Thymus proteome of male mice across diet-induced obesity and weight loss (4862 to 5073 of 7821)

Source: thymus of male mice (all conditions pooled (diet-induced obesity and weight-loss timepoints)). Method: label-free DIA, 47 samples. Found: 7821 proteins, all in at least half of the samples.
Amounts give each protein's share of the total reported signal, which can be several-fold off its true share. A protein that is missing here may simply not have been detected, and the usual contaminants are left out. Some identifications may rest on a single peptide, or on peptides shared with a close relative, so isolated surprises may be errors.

Rank	Symbol	Protein name	Share (ppm)
4862	Kifbp	KIF-binding protein	12
4863	Phf10	PHD finger protein 10	12
4864	Mis12	Protein MIS12 homolog	12
4865	Ecm1	Extracellular matrix protein 1	12
4866	Haus1	HAUS augmin-like complex subunit 1	12
4867	B4galnt1	Beta-1,4 N-acetylgalactosaminyltransferase 1	12
4868	Ndufaf1	Complex I intermediate-associated protein 30, mitochondrial	12
4869	Rab33b	Ras-related protein Rab-33B	12
4870	Gp1bb	Platelet glycoprotein Ib beta chain	12
4871	Slc2a3	Solute carrier family 2, facilitated glucose transporter member 3	12
4872	Lemd3	Inner nuclear membrane protein Man1	12
4873	Tmem41b	Transmembrane protein 41B	12
4874	Yrdc	Threonylcarbamoyl-AMP synthase	12
4875	Mcee	Methylmalonyl-CoA epimerase, mitochondrial	12
4876	Nob1	RNA-binding protein NOB1	12
4877	Tor1b	Torsin-1B	12
4878	Nfatc2	Nuclear factor of activated T-cells, cytoplasmic 2	12
4879	Cdc26	Anaphase-promoting complex subunit CDC26	12
4880	Aldh3b2	Aldehyde dehydrogenase family 3 member B2	12
4881	Dnajc17	DnaJ homolog subfamily C member 17	12
4882	Tbc1d5	TBC1 domain family member 5	12
4883	Itga1	Integrin alpha-1	12
4884	Hmbs	Porphobilinogen deaminase	12
4885	Cdc42se1	CDC42 small effector protein 1	12
4886	Vps18	Vacuolar protein sorting-associated protein 18 homolog	12
4887	Sirt1	NAD-dependent protein deacetylase sirtuin-1	12
4888	Lsm14b	Protein LSM14 homolog B	12
4889	Ripk1	Receptor-interacting serine/threonine-protein kinase 1	12
4890	Timm29	Mitochondrial import inner membrane translocase subunit Tim29	12
4891	Tmem106b	Transmembrane protein 106B	12
4892	Bckdk	Branched-chain alpha-ketoacid dehydrogenase kinase	12
4893	Sirt5	NAD-dependent protein deacylase sirtuin-5, mitochondrial	12
4894	Tdg	G/T mismatch-specific thymine DNA glycosylase	12
4895	Skap2	Src kinase-associated phosphoprotein 2	12
4896	Prkra	Interferon-inducible double-stranded RNA-dependent protein kinase activator A	12
4897	Commd4	COMM domain-containing protein 4	12
4898	Orc5	Origin recognition complex subunit 5	12
4899	Helz2	3'-5' exoribonuclease HELZ2	12
4900	Cobl	Protein cordon-bleu	12
4901	Pdk2	[Pyruvate dehydrogenase (acetyl-transferring)] kinase isozyme 2, mitochondrial	12
4902	Trappc13	Trafficking protein particle complex subunit 13	12
4903	Akr1e2	1,5-anhydro-D-fructose reductase	12
4904	Fcf1	rRNA-processing protein FCF1 homolog	12
4905	Nufip2	FMR1-interacting protein NUFIP2	12
4906	Mtmr3	Phosphatidylinositol-3,5-bisphosphate 3-phosphatase MTMR3	12
4907	Lifr	Leukemia inhibitory factor receptor	12
4908	Tmub1	Transmembrane and ubiquitin-like domain-containing protein 1	12
4909	Kif21b	Kinesin-like protein KIF21B	12
4910	Reps2	RalBP1-associated Eps domain-containing protein 2	12
4911	Exoc1	Exocyst complex component 1	12
4912	Gfi1	Zinc finger protein Gfi-1	12
4913	Wdr89	WD repeat-containing protein 89	12
4914	Scaf1	Splicing factor, arginine/serine-rich 19	12
4915	Mrps6	Small ribosomal subunit protein bS6m	12
4916	Pmf1	Polyamine-modulated factor 1	12
4917	Cnep1r1	Nuclear envelope phosphatase-regulatory subunit 1	12
4918	Klk1	Kallikrein-1	12
4919	Myo1b	Unconventional myosin-Ib	12
4920	Ric8b	Chaperone Ric-8B	12
4921	Cadm1	Cell adhesion molecule 1	12
4922	Mrpl3	Large ribosomal subunit protein uL3m	12
4923	Polr1e	DNA-directed RNA polymerase I subunit RPA49	12
4924	Actr8	Actin-related protein 8	12
4925	Rcn3	Reticulocalbin-3	12
4926	Mbnl3	Muscleblind-like protein 3	12
4927	Taf6l	TAF6-like RNA polymerase II p300/CBP-associated factor-associated factor 65 kDa subunit 6L	12
4928	Nsd3	Histone-lysine N-methyltransferase NSD3	12
4929	Lss	Lanosterol synthase	12
4930	Copz2	Coatomer subunit zeta-2	12
4931	Khdc4	KH homology domain-containing protein 4	12
4932	Arg1	Arginase-1	12
4933	Birc5	Baculoviral IAP repeat-containing protein 5	12
4934	Rxrb	Retinoic acid receptor RXR-beta	12
4935	Acp3	Prostatic acid phosphatase	12
4936	Ntmt1	N-terminal Xaa-Pro-Lys N-methyltransferase 1	12
4937	Atpaf1	ATP synthase mitochondrial F1 complex assembly factor 1	12
4938	Gpam	Glycerol-3-phosphate acyltransferase 1, mitochondrial	12
4939	Itih5	Inter-alpha-trypsin inhibitor heavy chain H5	12
4940	Ahdc1	Transcription factor Gibbin	12
4941	Whr1	Winged helix repair factor 1	12
4942	Tmed8	Protein TMED8	12
4943	Bloc1s4	Biogenesis of lysosome-related organelles complex 1 subunit 4	12
4944	Cib1	Calcium and integrin-binding protein 1	12
4945	Ctc1	CST complex subunit CTC1	12
4946	Utp3	Something about silencing protein 10	12
4947	Dmac2l	ATP synthase subunit s, mitochondrial	12
4948	Galc	Galactocerebrosidase	12
4949	Bet1l	BET1-like protein	12
4950	Ercc3	General transcription and DNA repair factor IIH helicase/translocase subunit XPB	12
4951	Trpc4ap	Short transient receptor potential channel 4-associated protein	12
4952	Atp6ap1	V-type proton ATPase subunit S1	12
4953	Afg2a	ATPase family gene 2 protein homolog A	12
4954	Cav2	Caveolin-2	12
4955	Racgap1	Rac GTPase-activating protein 1	12
4956	Ddah1	N(G),N(G)-dimethylarginine dimethylaminohydrolase 1	12
4957	Apoa2	Apolipoprotein A-II	12
4958	Rsrc2	Arginine/serine-rich coiled-coil protein 2	12
4959	Ghdc	GH3 domain-containing protein	12
4960	Tp53rkb	EKC/KEOPS complex subunit Tp53rkb	12
4961	Yipf3	Protein YIPF3	12
4962	Ptges	Prostaglandin E synthase	12
4963	Zfand6	AN1-type zinc finger protein 6	12
4964	Tasor	Protein TASOR	12
4965	Dph6	Diphthine--ammonia ligase	12
4966	Tbc1d1	TBC1 domain family member 1	12
4967	Cog8	Conserved oligomeric Golgi complex subunit 8	12
4968	P04940	Ig kappa chain V-VI region NQ2-17.4.1	12
4969	Mup18/Mup6/Mup11/…	Major urinary protein 18	12
4970	Asns	Asparagine synthetase [glutamine-hydrolyzing]	12
4971	Mzt2	Mitotic-spindle organizing protein 2	12
4972	Tlk1	Serine/threonine-protein kinase tousled-like 1	12
4973	Actn3	Alpha-actinin-3	12
4974	Hscb	Iron-sulfur cluster co-chaperone protein HscB	12
4975	Shroom2	Protein Shroom2	12
4976	Guk1	Guanylate kinase	12
4977	Klc4	Kinesin light chain 4	12
4978	Prkab2	5'-AMP-activated protein kinase subunit beta-2	12
4979	Lgalsl	Galectin-related protein	12
4980	Dennd4b	DENN domain-containing protein 4B	12
4981	Pomp	Proteasome maturation protein	12
4982	Arln	Sarcoplasmic/endoplasmic reticulum calcium ATPase regulator ARLN	12
4983	Tnfaip2	Tumor necrosis factor alpha-induced protein 2	12
4984	Tmem131l	Transmembrane protein 131-like	12
4985	Nmd3	60S ribosomal export protein NMD3	12
4986	Mipep	Mitochondrial intermediate peptidase	12
4987	Papln	Papilin	12
4988	Eri1	3'-5' exoribonuclease 1	12
4989	Uevld	Ubiquitin-conjugating enzyme E2 variant 3	12
4990	Dxo	Decapping and exoribonuclease protein	12
4991	Chek1	Serine/threonine-protein kinase Chk1	12
4992	Tax1bp1	Tax1-binding protein 1 homolog	12
4993	Gas6	Growth arrest-specific protein 6	12
4994	Stard7	StAR-related lipid transfer protein 7, mitochondrial	12
4995	Eif1a	Eukaryotic translation initiation factor 1A	12
4996	Trex1	Three-prime repair exonuclease 1	12
4997	Lpar1	Lysophosphatidic acid receptor 1	12
4998	Serpine2	Glia-derived nexin	12
4999	Ankrd27	Ankyrin repeat domain-containing protein 27	12
5000	S100g	Protein S100-G	12
5001	Rasgrp2	RAS guanyl-releasing protein 2	12
5002	Dnajb12	DnaJ homolog subfamily B member 12	12
5003	Sike1	Suppressor of IKBKE 1	12
5004	P01735	T-cell receptor beta chain V region 86T1	12
5005	Cyp4b1	Cytochrome P450 4B1	12
5006	Lpgat1	Acyl-CoA:lysophosphatidylglycerol acyltransferase 1	12
5007	Clcn4	H(+)/Cl(-) exchange transporter 4	12
5008	Snx4	Sorting nexin-4	12
5009	Lgals12	Galectin-12	12
5010	Afg3l1	Mitochondrial inner membrane m-AAA protease component AFG3L1	12
5011	Glmn	Glomulin	12
5012	Tjp1	Tight junction protein 1	12
5013	Far1	Fatty acyl-CoA reductase 1	12
5014	Gimap3	GTPase IMAP family member 3	12
5015	Casq2	Calsequestrin-2	12
5016	Sorbs2	Sorbin and SH3 domain-containing protein 2	12
5017	Gripap1	GRIP1-associated protein 1	12
5018	Tars3	Threonine--tRNA ligase 2, cytoplasmic	12
5019	Utp11	Probable U3 small nucleolar RNA-associated protein 11	12
5020	F5	Coagulation factor V	12
5021	Gle1	mRNA export factor GLE1	12
5022	Haus5	HAUS augmin-like complex subunit 5	12
5023	Trappc10	Trafficking protein particle complex subunit 10	12
5024	Pam16	Mitochondrial import inner membrane translocase subunit TIM16	11
5025	Slc25a32	Solute carrier family 25 member 32	11
5026	Hemk2	Methyltransferase HEMK2	11
5027	Scnm1	Sodium channel modifier 1	11
5028	Atxn3	Ataxin-3	11
5029	Itgad	Integrin alpha-D	11
5030	Clec10a	C-type lectin domain family 10 member A	11
5031	Mvk	Mevalonate kinase	11
5032	Cdkn2aipnl	CDKN2AIP N-terminal-like protein	11
5033	Ugt1a6	UDP-glucuronosyltransferase 1A6	11
5034	Ndufaf5	Arginine-hydroxylase NDUFAF5, mitochondrial	11
5035	Med19	Mediator of RNA polymerase II transcription subunit 19	11
5036	Reep4	Receptor expression-enhancing protein 4	11
5037	Ppp1r12c	Protein phosphatase 1 regulatory subunit 12C	11
5038	Ogfod3	2-oxoglutarate and iron-dependent oxygenase domain-containing protein 3	11
5039	Ess2	Splicing factor ESS-2 homolog	11
5040	Mtres1	Mitochondrial transcription rescue factor 1	11
5041	Mcfd2	Multiple coagulation factor deficiency protein 2 homolog	11
5042	Sra1	Steroid receptor RNA activator 1	11
5043	Btg1	Protein BTG1	11
5044	Fbxl8	F-box/LRR-repeat protein 8	11
5045	Coq10b	Coenzyme Q-binding protein COQ10 homolog B, mitochondrial	11
5046	Arap1	Arf-GAP with Rho-GAP domain, ANK repeat and PH domain-containing protein 1	11
5047	Znf219	Zinc finger protein 219	11
5048	Ralgps2	Ras-specific guanine nucleotide-releasing factor RalGPS2	11
5049	Mafk	Transcription factor MafK	11
5050	Rbm33	RNA-binding protein 33	11
5051	Bcap29	B-cell receptor-associated protein 29	11
5052	Alox12	Polyunsaturated fatty acid lipoxygenase ALOX12	11
5053	Pars2	Probable proline--tRNA ligase, mitochondrial	11
5054	Prkrip1	PRKR-interacting protein 1	11
5055	Ppic	Peptidyl-prolyl cis-trans isomerase C	11
5056	Cc2d1a	Coiled-coil and C2 domain-containing protein 1A	11
5057	Tmem63a	Mechanosensitive cation channel TMEM63A	11
5058	Med28	Mediator of RNA polymerase II transcription subunit 28	11
5059	Ncoa6	Nuclear receptor coactivator 6	11
5060	Faim	Fas apoptotic inhibitory molecule 1	11
5061	Med22	Mediator of RNA polymerase II transcription subunit 22	11
5062	Fads1	Acyl-CoA (8-3)-desaturase	11
5063	Serpinb2	Plasminogen activator inhibitor 2, macrophage	11
5064	Slc14a1	Urea transporter 1	11
5065	Rnf168	E3 ubiquitin-protein ligase RNF168	11
5066	Clec6a	C-type lectin domain family 6 member A	11
5067	Tmem259	Membralin	11
5068	Gosr2	Golgi SNAP receptor complex member 2	11
5069	Card19	Caspase recruitment domain-containing protein 19	11
5070	Ryr2	Ryanodine receptor 2	11
5071	Wwp2	NEDD4-like E3 ubiquitin-protein ligase WWP2	11
5072	Mpg	DNA-3-methyladenine glycosylase	11
5073	Szrd1	SUZ RNA-binding domain-containing	11